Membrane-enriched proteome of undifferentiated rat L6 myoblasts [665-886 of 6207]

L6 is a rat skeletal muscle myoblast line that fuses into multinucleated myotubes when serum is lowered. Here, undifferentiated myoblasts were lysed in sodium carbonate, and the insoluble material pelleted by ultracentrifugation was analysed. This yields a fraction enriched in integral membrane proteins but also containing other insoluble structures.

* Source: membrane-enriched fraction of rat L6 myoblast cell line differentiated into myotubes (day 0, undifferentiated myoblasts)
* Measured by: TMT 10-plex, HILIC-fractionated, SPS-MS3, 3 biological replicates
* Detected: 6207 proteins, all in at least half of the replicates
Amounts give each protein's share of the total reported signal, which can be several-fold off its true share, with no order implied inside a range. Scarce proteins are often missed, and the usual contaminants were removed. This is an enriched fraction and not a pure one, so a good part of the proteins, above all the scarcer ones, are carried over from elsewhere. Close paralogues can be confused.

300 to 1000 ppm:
Gene	Accession	Name
Abcb8	Q5RKI8	Mitochondrial potassium channel ATP-binding subunit
Adcy9	M0R5U4	Adenylate cyclase 9 (Predicted), isoform CRA_b
Aldoa	P05065	Fructose-bisphosphate aldolase A
Alg5	Q4QQS6	Asparagine-linked glycosylation 5 homolog (Yeast, dolichyl-phosphate beta-glucosyltransferase), isoform CRA_a
Ap2a2	P18484	AP-2 complex subunit alpha-2
App	P08592	Amyloid-beta precursor protein
Arf1	P84079	ADP-ribosylation factor 1
Arse	Q32KK0	Arylsulfatase E
Atl2	F1LQ09	Protein Atl2
Atp11a	D4A7K5	Phospholipid-transporting ATPase
Atp1b3	Q63377	Sodium/potassium-transporting ATPase subunit beta-3
Atp2b4	D3ZH00	Isoform of Q64542, Calcium-transporting ATPase
Atp6v0a2	Q2I6B1	Isoform of Q3B7D3, V-type proton ATPase subunit a
Bgn	P47853	Biglycan
Bnip1	Q8VHI8	Vesicle transport protein SEC20
C1galt1	A0A0G2JWQ7	Isoform of Q9JJ05, Glycoprotein-N-acetylgalactosamine 3-beta-galactosyltransferase 1
Cacna2d1	A0A0G2K7E5	Isoform of P54290, Voltage-dependent calcium channel subunit alpha-2/delta-1
Capn1	F1LS29	Isoform of P97571, Calpain-1 catalytic subunit
Capns1	Q64537	Calpain small subunit 1
Ccdc86	Q5XIB5	Coiled-coil domain-containing protein 86
Cct2	Q5XIM9	T-complex protein 1 subunit beta
Chd3	F1LPP8	Protein Chd3
Col11a1	P20909	Collagen alpha-1(XI) chain
Copg1	A0A0G2K1F3	Isoform of Q4AEF8, Coatomer subunit gamma
Cox7b	P80431	Cytochrome c oxidase subunit 7B, mitochondrial
Cr1l	A0A096MIS6	Isoform of Q63135, Complement component receptor 1-like protein
Csde1	P18395	Cold shock domain-containing protein E1
Cul1	B1WBY1	Cul1 protein
Cybc1	Q6AYA6	Cytochrome b-245 chaperone 1
Cyfip1	D4A8H8	Cytoplasmic FMR1 interacting protein 1 (Predicted)
Dcakd	Q6AY55	Dephospho-CoA kinase domain-containing protein
Ddx50	D3ZG48	Protein Ddx50
Ddx54	D3ZHY6	Protein Ddx54
Dhodh	Q63707	Dihydroorotate dehydrogenase (quinone), mitochondrial
Dnajb11	Q6TUG0	DnaJ homolog subfamily B member 11
Ebna1bp2	Q5M920	EBNA1 binding protein 2
Efr3a	D4ADS9	Protein Efr3a
Eftud2	F1LM66	Protein Eftud2
Ehbp1l1	A0A0G2K6R8	Protein Ehbp1l1
Ehd2	Q4V8H8	EH domain-containing protein 2
Eif3b	Q4G061	Eukaryotic translation initiation factor 3 subunit B
Eif3e	Q641X8	Eukaryotic translation initiation factor 3 subunit E
Emc3	Q5U2V8	ER membrane protein complex subunit 3
Erbb2ip	M0R9T2	Protein Erbb2ip
Ergic3	D3ZU83	ERGIC and golgi 3 (Predicted)
Erlin1	B1WBY7	ER lipid raft associated 1
Ewsr1	A0A0G2JWK8	Protein Ewsr1
Fam114a1	D4A777	Protein Fam114a1
Fam171a2	D3ZT47	Protein Fam171a2
Fam234b	D3ZWJ9	Protein FAM234B
Fcgrt	P13599	IgG receptor FcRn large subunit p51
Fdft1	Q02769	Squalene synthase
Flot2	Q9Z2S9	Flotillin-2
Ftsj3	Q5RJT2	pre-rRNA 2'-O-ribose RNA methyltransferase FTSJ3
Fus	Q5PQK2	Fusion, derived from t(1216) malignant liposarcoma (Human)
Fxr1	Q5XI81	RNA-binding protein FXR1
Fyn	Q62844	Tyrosine-protein kinase Fyn
Fzd2	G3V954	Isoform of Q08464, Frizzled-2
Galnt1	Q10473	Polypeptide N-acetylgalactosaminyltransferase 1
Galnt10	Q925R7	Polypeptide N-acetylgalactosaminyltransferase 10
Gars1	Q5I0G4	Glycine--tRNA ligase
Gbf1	F1M8X9	Protein Gbf1
Gk	Q63060	Glycerol kinase
Glce	D3ZIK0	Protein Glce
Gnaq	D4AE68	Isoform of P82471, Guanine nucleotide binding protein, alpha q polypeptide, isoform CRA_a
Gnas	P63095	Guanine nucleotide-binding protein G(s) subunit alpha isoforms short
Gxylt2	D4A275	Protein Gxylt2
H1-5	D3ZBN0	Histone H1.5
H2afx	D3ZXP3	Histone H2A
Hnrnpa3	Q6URK4	Heterogeneous nuclear ribonucleoprotein A3
Hras	P20171	GTPase HRas
Hyou1	Q6P136	Isoform of Q63617, Hyou1 protein
Ikbkap	F1LP76	Isoform of Q8VHU4, Elongator complex protein 1
Il6st	F1LPK1	Isoform of P40190, Interleukin-6 receptor subunit beta
Kdsr	D3Z9P1	Follicular lymphoma variant translocation 1 (Predicted), isoform CRA_a
Kidins220	Q9EQG6	Kinase D-interacting substrate of 220 kDa
Kif23	A0A0G2K7Y7	Isoform of D4AAG4, Kinesin-like protein
Lama2	F1M614	Protein Lama2
Lamc1	F1MAA7	Protein Lamc1
Lamtor5	D3ZF11	Hepatitis B virus x interacting protein (Predicted), isoform CRA_a
Lars	Q5PPJ6	Leucyl-tRNA synthetase
Lemd3	F1LWZ8	Protein Lemd3
Lima1	F1LR10	LIM domain and actin-binding protein 1
LOC100360604	D3ZPN7	Isoform of P20280, Protein LOC100360604
LOC100910336	A0A0H2UI38	Protein LOC100910336
Lrpap1	Q99068	Alpha-2-macroglobulin receptor-associated protein
Map7d1	D4A644	Protein Map7d1
Mars	D3Z941	Protein Mars
Mcm2	D3ZP96	DNA helicase
Mcm4	G3V681	Protein Mcm4
Mfsd10	D3ZD83	Protein Mfsd10
Mmp2	P33436	72 kDa type IV collagenase
Mta1	Q62599	Metastasis-associated protein MTA1
Mycbp2	D4A2D3	Protein Mycbp2
Myo18a	A0A0G2JY08	Protein Myo18a
Myo1b	D4A2X2	Isoform of Q05096, Unconventional myosin-Ib
Myo5a	A0A0G2K4Y7	Isoform of Q9QYF3, Unconventional myosin-Va
Naa15	D3ZD89	NMDA receptor-regulated gene 1 (Predicted), isoform CRA_b
Nceh1	B2GV54	Neutral cholesterol ester hydrolase 1
Ndufa4	B2RZD6	Ndufa4 protein
Ndufb7	D3ZLT1	NADH dehydrogenase (Ubiquinone) 1 beta subcomplex, 7 (Predicted)
Ndufv3	G3V644	Isoform of Q6PCU8, NADH dehydrogenase (Ubiquinone) flavoprotein 3-like, isoform CRA_a
Nlrx1	Q5FVQ8	NLR family member X1
Nop58	Q9QZ86	Nucleolar protein 58
Npepps	F1M9V7	Protein Npepps
Nsdhl	Q5PPL3	Sterol-4-alpha-carboxylate 3-dehydrogenase, decarboxylating
Nup155	A0A0G2K7T6	Isoform of P37199, Nuclear pore complex protein Nup155
Os9	Q5RKH6	Protein OS-9
Oxa1l	D3ZRH1	Protein Oxa1l
P4ha2	D3ZGT6	Procollagen-proline, 2-oxoglutarate 4-dioxygenase (Proline 4-hydroxylase), alpha II polypeptide (Predicted), isoform CRA_a
Pak1	P35465	Serine/threonine-protein kinase PAK 1
Pcbp2	Q6AYU5	Poly(RC) binding protein 2
Pcna	P04961	Proliferating cell nuclear antigen
Pdcd11	D3ZNI3	Protein Pdcd11
Pdgfrb	Q05030	Platelet-derived growth factor receptor beta
Pgk1	P16617	Phosphoglycerate kinase 1
Pi4k2a	Q99M64	Phosphatidylinositol 4-kinase type 2-alpha
Pi4k2b	Q5XIL2	Phosphatidylinositol 4-kinase type 2-beta
Pitpnb	D3ZCD4	Isoform of P53812, Phosphatidylinositol transfer protein beta isoform
Pnn	D3ZAY8	Protein Pnn
Pomgnt1	Q5XIN7	Protein O-linked-mannose beta-1,2-N-acetylglucosaminyltransferase 1
Psap	F7EPE0	Isoform of P10960, Sulfated glycoprotein 1
Psma3	P18422	Proteasome subunit alpha type-3
Psma6	P60901	Proteasome subunit alpha type-6
Psmb1	Q6PDW4	Isoform of P18421, Proteasome subunit beta type
Psmb7	Q9JHW0	Proteasome subunit beta type-7
Psmc2	G3V7L6	Isoform of Q63347, 26S protease regulatory subunit 7
Psmc6	G3V6W6	Protein Psmc6
Psmd3	Q5U2S7	Proteasome (Prosome, macropain) 26S subunit, non-ATPase, 3
Ptrf	G3V8L9	Isoform of P85125, Polymerase I and transcript release factor
Qars1	Q66H61	Glutamine--tRNA ligase
Rab10	Q5RKJ9	Isoform of P35281, RAB10, member RAS oncogene family
Rab11fip5	A0A0G2K1W1	Protein Rab11fip5
Rab23	D3ZRM5	Protein Rab23
Rab9a	Q99P75	Ras-related protein Rab-9A
Ranbp2	M0R3M4	Protein Ranbp2
Rbm28	D4A5K7	Protein Rbm28
RGD1307830	D3ZV63	Protein RGD1307830
Rhob	P62747	Rho-related GTP-binding protein RhoB
Rhot1	A0A0G2K777	Isoform of Q5M929, Protein Rhot1
Rpl12	P23358	Large ribosomal subunit protein uL11
Rpl35a	P04646	Large ribosomal subunit protein eL33
Rpl36a	B2RYQ8	Isoform of P83883, 60S ribosomal protein L36a
Rps23	P62268	Small ribosomal subunit protein uS12
Rras	D3Z8L7	Ras-related protein R-Ras
Scarb2	P27615	Lysosome membrane protein 2
Scrib	D3ZWS0	Protein Scrib
Sdc2	Q6IRK3	Isoform of P34900, Syndecan
Sdha	Q920L2	Succinate dehydrogenase [ubiquinone] flavoprotein subunit, mitochondrial
Sec23ip	G3V8Q8	Protein Sec23ip
Sec61a2	D3ZEH3	Protein Sec61a2
Sfxn3	Q9JHY2	Sideroflexin-3
Slc25a13	F1LZW6	Electrogenic aspartate/glutamate antiporter SLC25A13, mitochondrial
Slc25a24	B1WC67	Protein Slc25a24
Slc27a4	G3V7V3	Protein Slc27a4
Slc2a3	A0A0G2JVB0	Isoform of Q07647, Solute carrier family 2, facilitated glucose transporter member 3
Slc44a2	B4F795	Choline transporter-like protein 2
Smg1	M0R762	Protein Smg1
Soat1	G3V6J2	Isoform of O70536, O-acyltransferase
Sptlc1	D4A2H2	Serine palmitoyltransferase 1
Stard13	D3ZU63	Protein Stard13
Stt3b	B2RYD7	Protein Stt3b
Stx18	Q68FW4	Syntaxin-18
Syncrip	M0R735	Isoform of Q7TP47, Heterogeneous nuclear ribonucleoprotein Q
Tars	A0A0G2K9V6	Isoform of Q5XHY5, Threonine--tRNA ligase, cytoplasmic
Tgfbr2	D0VED2	Isoform of P38438, TGF-beta receptor type-2
Tjp1	A0A0G2K2P5	Tight junction protein ZO-1
Tmed4	G3V6N2	Protein Tmed4
Tmem106b	Q6AYA5	Transmembrane protein 106B
Tmem30a	A0A0G2JXG3	Isoform of Q6AY41, Cell cycle control protein 50A
Tmem9b	F1LQ83	Protein Tmem9b
Tns1	F1LN42	Protein Tns1
Tpd52l2	Q6PCT3	Tumor protein D54
Tpm2	P58775	Tropomyosin beta chain
Trap1	Q5XHZ0	Heat shock protein 75 kDa, mitochondrial
Ubxn4	Q5HZY0	UBX domain-containing protein 4
Ugp2	Q4V8I9	Protein Ugp2
Uso1	P41542	General vesicular transport factor p115
Usp7	F1LM09	Isoform of Q4VSI4, Ubiquitin carboxyl-terminal hydrolase
Vamp4	A0A096MJ99	Protein Vamp4
Vat1	Q3MIE4	Synaptic vesicle membrane protein VAT-1 homolog
Vimp	A0A0G2K953	Isoform of Q8VHV8, Selenoprotein S
Vps13a	D4A899	Protein Vps13a
Zdhhc5	Q2THW7	Palmitoyltransferase ZDHHC5
Zmpste24	D4A5K6	Protein Zmpste24
Zzef1	D3ZG78	Protein Zzef1

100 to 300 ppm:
Symbol	Accession	Protein
Abca3	A0A0G2K1Q8	Phospholipid-transporting ATPase ABCA3
Aldh16a1	Q3T1L0	Aldehyde dehydrogenase family 16 member A1
Ap3d1	B5DFK6	Adaptor-related protein complex 3, delta 1 subunit, isoform CRA_b
Camk2d	P15791	Calcium/calmodulin-dependent protein kinase type II subunit delta
Camlg	Q6DGG9	Guided entry of tail-anchored proteins factor CAMLG
Clcn6	D4A3H5	Chloride channel protein
Clptm1l	D4A416	Protein Clptm1l
Dars	A9CMB7	Isoform of P15178, Aspartate--tRNA ligase, cytoplasmic
Ddx39b	Q63413	Spliceosome RNA helicase Ddx39b
Eef1g	Q68FR6	Elongation factor 1-gamma
Erbb3	G3V6N1	Isoform of Q62799, Receptor protein-tyrosine kinase
Fam162a	Q4QQV3	Protein FAM162A
Fxr2	B1H2A6	Fxr2 protein
Gosr2	O35165	Golgi SNAP receptor complex member 2
Jak1	G3V9W2	Tyrosine-protein kinase
Lmbrd2	D3ZUP8	Protein Lmbrd2
Marc2	D3Z900	Isoform of O88994, Mitochondrial amidoxime reducing component 2
Mxra7	M0RA39	Protein Mxra7
Ndufs8	B0BNE6	NADH dehydrogenase (Ubiquinone) Fe-S protein 8 (Predicted), isoform CRA_a
Nucb2	G3V8R1	Isoform of Q9JI85, Nucleobindin 2, isoform CRA_b
Pcolce	O08628	Procollagen C-endopeptidase enhancer 1
Pigt	D4A604	Protein Pigt
Ppm1g	A0A0H2UHT5	Isoform of F1LNI5, Protein phosphatase 1G
Psmb2	P40307	Proteasome subunit beta type-2
Psmc3	Q6P6U2	Isoform of Q63569, 26S protease regulatory subunit 6A
Ptprm	F1LPJ1	Protein-tyrosine-phosphatase
Ptrh2	Q5XI86	Peptidyl-tRNA hydrolase 2
Rpl29	P25886	Large ribosomal subunit protein eL29
Rps26	P62856	Small ribosomal subunit protein eS26
Slc25a20	P97521	Mitochondrial carnitine/acylcarnitine carrier protein
Spryd7	Q5M7T2	SPRY domain-containing protein 7
Stx12	A0A0G2JVB6	Isoform of G3V7P1, Syntaxin-12
Supt16h	D4A4J0	Protein Supt16h
Trpm4	A0A0H2UHX0	Isoform of Q9ESQ5, Transient receptor potential cation channel subfamily M member 4
Tufm	P85834	Elongation factor Tu, mitochondrial
Vamp7	Q9JHW5	Vesicle-associated membrane protein 7